## Os06g0701100 – Eukaryotic initiation factor 4A-1, Oryza sativa [P35683]

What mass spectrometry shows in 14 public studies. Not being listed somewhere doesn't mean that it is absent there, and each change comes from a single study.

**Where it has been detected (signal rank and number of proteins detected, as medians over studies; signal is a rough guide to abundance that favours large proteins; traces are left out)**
• shoot  no. 28 of 4300 (1 study)
• shoot (Oryza sativa with Rhizoctonia solani)  no. 32 of 4300 (1 study)
• seedling  no. 48 of 4200 (1 study)
• anther  no. 68 of 1700 (1 study)
• cultured cells  no. 73 of 1900 (1 study)
• seed  no. 300 of 6000 (1 study)
• leaf  no. 330 of 4600 (8 studies, middle half 190 to 1600)
• leaf (Oryza sativa with Schizotetranychus oryzae)  no. 330 of 510 (1 study)
• leaf (Oryza sativa with Magnaporthe oryzae)  no. 1000 of 1600 (1 study)

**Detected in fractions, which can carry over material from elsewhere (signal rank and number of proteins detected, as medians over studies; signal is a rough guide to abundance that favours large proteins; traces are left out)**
• leaf, plasma membrane  no. 57 of 2000 (1 study)
• etiolated seedling, plasma membrane  no. 50 of 1500 (1 study)
• shoot, extracellular vesicles  no. 110 of 3900 (1 study)
• shoot, extracellular vesicles (Oryza sativa with Rhizoctonia solani)  no. 130 of 3300 (1 study)
• leaf sheath, plasma membrane  no. 99 of 1900 (1 study)
• chloroplasts, membranes  no. 77 of 440 (1 study)